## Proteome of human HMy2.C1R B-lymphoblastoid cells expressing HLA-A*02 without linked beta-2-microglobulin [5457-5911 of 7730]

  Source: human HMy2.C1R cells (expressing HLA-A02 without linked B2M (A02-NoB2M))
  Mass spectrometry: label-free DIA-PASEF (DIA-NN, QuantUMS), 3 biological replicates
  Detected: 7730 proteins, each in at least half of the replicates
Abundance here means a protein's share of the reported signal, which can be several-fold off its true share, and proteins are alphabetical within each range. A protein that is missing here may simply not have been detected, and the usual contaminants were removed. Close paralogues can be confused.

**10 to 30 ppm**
ABCD1 [P33897]; ABL1 [P00519]; ABL2 [P42684]; ACAD8 [Q9UKU7]; ACSBG1 [Q96GR2]; ACSM3 [Q53FZ2]; ACTR8 [Q9H981]; ADA2 [Q9NZK5]; ADAM17 [P78536]; AGPAT2 [O15120]; AKAP1 [Q92667]; AKR1C3 [P42330]; ALG12 [Q9BV10]; ALG13 [Q9NP73]; AMPD3 [Q01432]; ANAPC13 [Q9BS18]; ANAPC16 [Q96DE5]; ANKH [Q9HCJ1]; AP1G2 [O75843]; AP4B1 [Q9Y6B7]; ARFRP1 [Q13795]; ARHGAP10 [A1A4S6]; ARHGEF11 [O15085]; ARL14EP [Q8N8R7]; ARL5B [Q96KC2]; ARRB2 [P32121]; ARRDC1 [Q8N5I2].
ASB3 [Q9Y575]; ASB6 [Q9NWX5]; ATF7IP [Q6VMQ6]; ATG12 [O94817]; ATG4A [Q8WYN0]; ATP13A1 [Q9HD20]; ATP9B [O43861]; ATPAF2 [Q8N5M1]; B3GAT3 [O94766]; B4GAT1 [O43505]; BAG4 [O95429]; BEND3 [Q5T5X7]; BLOC1S1 [P78537]; BLOC1S4 [Q9NUP1]; BLOC1S6 [Q9UL45]; BMP2K [Q9NSY1]; BOLA1 [Q9Y3E2]; BPHL [Q86WA6]; BRAP [Q7Z569]; BRD8 [Q9H0E9]; C18orf21 [Q32NC0]; C2orf69 [Q8N8R5]; C5orf22 [Q49AR2]; C8orf76 [Q96K31]; C8orf82 [Q6P1X6]; CASP2 [P42575]; CCDC117 [Q8IWD4].
CCDC32 [Q9BV29]; CCDC88B [A6NC98]; CCNL2 [Q96S94]; CD19 [P15391]; CD226 [Q15762]; CD274 [Q9NZQ7]; CD276 [Q5ZPR3]; CD33 [P20138]; CD37 [P11049]; CDC25C [P30307]; CDCA3 [Q99618]; CDKAL1 [Q5VV42]; CENPF [P49454]; CENPL [Q8N0S6]; CENPS [Q8N2Z9]; CEP192 [Q8TEP8]; CEP43 [O95684]; CEP44 [Q9C0F1]; CHD3 [Q12873]; CHST14 [Q8NCH0]; CISD3 [P0C7P0]; CIZ1 [Q9ULV3]; CLCN3 [P51790]; CLN6 [Q9NWW5]; CMTR2 [Q8IYT2]; COA7 [Q96BR5]; COL6A1 [P12109].
COPRS [Q9NQ92]; CORO2A [Q92828]; COX19 [Q49B96]; CRBN [Q96SW2]; CREB5 [Q02930]; CSGALNACT2 [Q8N6G5]; CSNK1G1 [Q9HCP0]; CST3 [P01034]; CTTNBP2NL [Q9P2B4]; CWF19L2 [Q2TBE0]; CYTH4 [Q9UIA0]; DAPK2 [Q9UIK4]; DDA1 [Q9BW61]; DDB2 [Q92466]; DDHD1 [Q8NEL9]; DDHD2 [O94830]; DEGS1 [O15121]; DGAT1 [O75907]; DGLUCY [Q7Z3D6]; DOCK4 [Q8N1I0]; DOK1 [Q99704]; DOLPP1 [Q86YN1]; DPY19L1 [Q2PZI1]; DSN1 [Q9H410]; DTNB [O60941]; DVL3 [Q92997]; DXO [O77932].
EAF1 [Q96JC9]; EBAG9 [O00559]; ECT2 [Q9H8V3]; EEIG1 [Q5T9C2]; EFCAB14 [O75071]; EFR3A [Q14156]; EHBP1 [Q8NDI1]; EIF2AK3 [Q9NZJ5]; EMC6 [Q9BV81]; EPDR1 [Q9UM22]; ERICH3 [Q5RHP9]; FAHD1 [Q6P587]; FAM133B [Q5BKY9]; FAM221A [A4D161]; FAM241B [Q96D05]; FAM78A [Q5JUQ0]; FAM98C [Q17RN3]; FBXO9 [Q9UK97]; FCHSD2 [O94868]; FCMR [O60667]; FKBP7 [Q9Y680]; FNTB [P49356]; FRA10AC1 [Q70Z53]; FRMD4A [Q9P2Q2]; FXN [Q16595]; GALNT1 [Q10472]; GATB [O75879].
GDE1 [Q9NZC3]; GDPD1 [Q8N9F7]; GDPGP1 [Q6ZNW5]; GEMIN2 [O14893]; GIGYF1 [O75420]; GMEB1 [Q9Y692]; GNGT2 [O14610]; GOLM1 [Q8NBJ4]; GON4L [Q3T8J9]; GPAT4 [Q86UL3]; GPATCH2 [Q9NW75]; GPSM3 [Q9Y4H4]; GPT2 [Q8TD30]; GRAMD1A [Q96CP6]; GRAMD1B [Q3KR37]; GRPEL2 [Q8TAA5]; GTF2H3 [Q13889]; GTF2H5 [Q6ZYL4]; GTSE1 [Q9NYZ3]; GZF1 [Q9H116]; HAUS2 [Q9NVX0]; HERC2 [O95714]; HERPUD2 [Q9BSE4]; HLCS [P50747]; HMMR [O75330]; HUS1 [O60921]; IAH1 [Q2TAA2].
ID3 [Q02535]; IFRD1 [O00458]; IFT22 [Q9H7X7]; IL2RG [P31785]; INIP [Q9NRY2]; INO80 [Q9ULG1]; INO80E [Q8NBZ0]; INPP5K [Q9BT40]; INSR [P06213]; INTS15 [Q96N11]; INTS6L [Q5JSJ4]; INTS8 [Q75QN2]; IRAK3 [Q9Y616]; ITFG1 [Q8TB96]; ITSN1 [Q15811]; JMJD1C [Q15652]; JMJD4 [Q9H9V9]; JMY [Q8N9B5]; KANK2 [Q63ZY3]; KANSL3 [Q9P2N6]; KAT14 [Q9H8E8]; KATNB1 [Q9BVA0]; KBTBD8 [Q8NFY9]; KCTD18 [Q6PI47]; KDM2B [Q8NHM5]; KDM3A [Q9Y4C1]; KHNYN [O15037].
KIAA1143 [Q96AT1]; KIDINS220 [Q9ULH0]; KIF15 [Q9NS87]; KIFC1 [Q9BW19]; KLF12 [Q9Y4X4]; KNSTRN [Q9Y448]; LGALSL [Q3ZCW2]; LIN37 [Q96GY3]; LLGL1 [Q15334]; LMF1 [Q96S06]; LMF2 [Q9BU23]; LONP2 [Q86WA8]; LRCH3 [Q96II8]; MAEA [Q7L5Y9]; MALSU1 [Q96EH3]; MAN2B2 [Q9Y2E5]; MANBA [O00462]; MAP4K5 [Q9Y4K4]; MAPRE3 [Q9UPY8]; MAPT [P10636]; MAST3 [O60307]; MASTL [Q96GX5]; MBD4 [O95243]; MCFD2 [Q8NI22]; MCM3AP [O60318]; MCRS1 [Q96EZ8]; MCUR1 [Q96AQ8].
MEA1 [Q16626]; MED10 [Q9BTT4]; MED12 [Q93074]; MED19 [A0JLT2]; MED29 [Q9NX70]; MED6 [O75586]; MICALL1 [Q8N3F8]; MID1IP1 [Q9NPA3]; MMS22L [Q6ZRQ5]; MORF4L2 [Q15014]; MRPL35 [Q9NZE8]; MT-CO3 [P00414]; MTERF4 [Q7Z6M4]; MTFMT [Q96DP5]; MTMR1 [Q13613]; MTMR3 [Q13615]; MTO1 [Q9Y2Z2]; MUTYH [Q9UIF7]; N4BP2L2 [Q92802]; NCKIPSD [Q9NZQ3]; NDUFA3 [O95167]; NDUFAF5 [Q5TEU4]; NEK1 [Q96PY6]; NKAPD1 [Q6ZUT1]; NME6 [O75414]; NPEPL1 [Q8NDH3]; NSL1 [Q96IY1].
NTAQ1 [Q96HA8]; NUBPL [Q8TB37]; NUDT6 [P53370]; NUMBL [Q9Y6R0]; NXT1 [Q9UKK6]; OAS3 [Q9Y6K5]; OPTN [Q96CV9]; ORC1 [Q13415]; OSBPL7 [Q9BZF2]; OTUD4 [Q01804]; OVCA2 [Q8WZ82]; P2RX4 [Q99571]; PACSIN3 [Q9UKS6]; PAN3 [Q58A45]; PANK1 [Q8TE04]; PARP12 [Q9H0J9]; PARP16 [Q8N5Y8]; PBX2 [P40425]; PCM1 [Q15154]; PDCD2 [Q16342]; PDZD8 [Q8NEN9]; PECR [Q9BY49]; PEDS1 [A5PLL7]; PEX6 [Q13608]; PHACTR4 [Q8IZ21]; PHF23 [Q9BUL5]; PIAS2 [O75928].
PISD [Q9UG56]; PKMYT1 [Q99640]; PLEKHF2 [Q9H8W4]; PLEKHO1 [Q53GL0]; PNPLA8 [Q9NP80]; POC5 [Q8NA72]; POGK [Q9P215]; POLG2 [Q9UHN1]; POLL [Q9UGP5]; POLR2K [P53803]; POLR2L [P62875]; POMGNT1 [Q8WZA1]; POMK [Q9H5K3]; POMT2 [Q9UKY4]; POU2AF1 [Q16633]; PPFIBP1 [Q86W92]; PPP1R12C [Q9BZL4]; PPP4R3B [Q5MIZ7]; PRDM10 [Q9NQV6]; PRKCH [P24723]; PRKRIP1 [Q9H875]; PRMT7 [Q9NVM4]; PTCD1 [O75127]; PTPN9 [P43378]; PTPRA [P18433]; RAB11FIP4 [Q86YS3]; RAB28 [P51157].
RAB3IP [Q96QF0]; RAPGEF6 [Q8TEU7]; RBIS [Q8N0T1]; RENBP [P51606]; RETSAT [Q6NUM9]; RFLNB [Q8N5W9]; RFX1 [P22670]; RGPD8 [O14715]; RIOK1 [Q9BRS2]; RIT1 [Q92963]; RNASEH1 [O60930]; RNF13 [O43567]; RNF138 [Q8WVD3]; RNF14 [Q9UBS8]; RNF168 [Q8IYW5]; SBF1 [O95248]; SCNM1 [Q9BWG6]; SDR39U1 [Q9NRG7]; SEC22A [Q96IW7]; SECISBP2L [Q93073]; SENP1 [Q9P0U3]; SERPINB1 [P30740]; SERPINB8 [P50452]; SERPINF1 [P36955]; SETDB1 [Q15047]; SFT2D3 [Q587I9]; SGCE [O43556].
SIKE1 [Q9BRV8]; SIPA1L1 [O43166]; SLAIN1 [Q8ND83]; SLAIN2 [Q9P270]; SLC10A7 [Q0GE19]; SLC30A1 [Q9Y6M5]; SLC35A1 [P78382]; SLC38A10 [Q9HBR0]; SLC39A14 [Q15043]; SLC43A1 [O75387]; SLC5A6 [Q9Y289]; SLC67A1 [Q96BI1]; SLC7A6OS [Q96CW6]; SMG5 [Q9UPR3]; SMG6 [Q86US8]; SMG8 [Q8ND04]; SMIM7 [Q9BQ49]; SNAP25 [P60880]; SP140L [Q9H930]; SPHK2 [Q9NRA0]; SPI1 [P17947]; SPIN1 [Q9Y657]; SS18L2 [Q9UHA2]; SSBP4 [Q9BWG4]; ST3GAL1 [Q11201]; STAM2 [O75886]; STIM2 [Q9P246].
STK25 [O00506]; STK38 [Q15208]; STK39 [Q9UEW8]; STRADA [Q7RTN6]; SUSD3 [Q96L08]; TADA1 [Q96BN2]; TADA3 [O75528]; TAF11 [Q15544]; TAF5L [O75529]; TASOR2 [Q5VWN6]; TAX1BP1 [Q86VP1]; TBC1D23 [Q9NUY8]; TBCEL [Q5QJ74]; TCAF2 [A6NFQ2]; TCEAL1 [Q15170]; TCF3 [P15923]; TCF7 [P36402]; TCP11L1 [Q9NUJ3]; TEC [P42680]; TECPR2 [O15040]; TEDC1 [Q86SX3]; TEX2 [Q8IWB9]; TGFB1 [P01137]; TGFBR1 [P36897]; TGS1 [Q96RS0]; TIMELESS [Q9UNS1]; TIMM8B [Q9Y5J9].
TIPIN [Q9BVW5]; TLN2 [Q9Y4G6]; TMCC1 [O94876]; TMEM120A [Q9BXJ8]; TMEM167B [Q9NRX6]; TMEM168 [Q9H0V1]; TMEM223 [A0PJW6]; TMEM231 [Q9H6L2]; TMEM41B [Q5BJD5]; TMEM87A [Q8NBN3]; TMEM9 [Q9P0T7]; TMLHE [Q9NVH6]; TNFAIP8L2 [Q6P589]; TNFSF14 [O43557]; TNIP2 [Q8NFZ5]; TOMM40L [Q969M1]; TOR2A [Q5JU69]; TOX2 [Q96NM4]; TP53INP2 [Q8IXH6]; TRAF4 [Q9BUZ4]; TRAPPC6B [Q86SZ2]; TRERF1 [Q96PN7]; TRIAP1 [O43715]; TRIM32 [Q13049]; TRIM36 [Q9NQ86]; TRIM38 [O00635]; TRIM4 [Q9C037].
TRIM5 [Q9C035]; TRIT1 [Q9H3H1]; TRMU [O75648]; TSEN54 [Q7Z6J9]; TSTD1 [Q8NFU3]; TTC7A [Q9ULT0]; TTF1 [Q15361]; TTK [P33981]; TUT7 [Q5VYS8]; TWNK [Q96RR1]; TXNL4B [Q9NX01]; UBL7 [Q96S82]; UBN1 [Q9NPG3]; UEVLD [Q8IX04]; UNC13B [O14795]; UQCC4 [Q4G0I0]; UQCC6 [Q69YU5]; USP22 [Q9UPT9]; VKORC1 [Q9BQB6]; VPS35L [Q7Z3J2]; VPS54 [Q9P1Q0]; VSIR [Q9H7M9]; WDR20 [Q8TBZ3]; WDR7 [Q9Y4E6]; WDR73 [Q6P4I2]; WDR89 [Q96FK6]; WWP2 [O00308].
XYLT2 [Q9H1B5]; YAP1 [P46937]; YBEY [P58557]; YDJC [A8MPS7]; YEATS2 [Q9ULM3]; ZBTB11 [O95625]; ZBTB32 [Q9Y2Y4]; ZBTB40 [Q9NUA8]; ZC3H12D [A2A288]; ZFAND1 [Q8TCF1]; ZFP91 [Q96JP5]; ZFYVE16 [Q7Z3T8]; ZKSCAN1 [P17029]; ZKSCAN8 [Q15776]; ZNF131 [P52739]; ZNF146 [Q15072]; ZNF22 [P17026]; ZNF318 [Q5VUA4]; ZNF512B [Q96KM6]; ZNF574 [Q6ZN55]; ZNF579 [Q8NAF0]; ZNF654 [Q8IZM8]; ZNRF2 [Q8NHG8].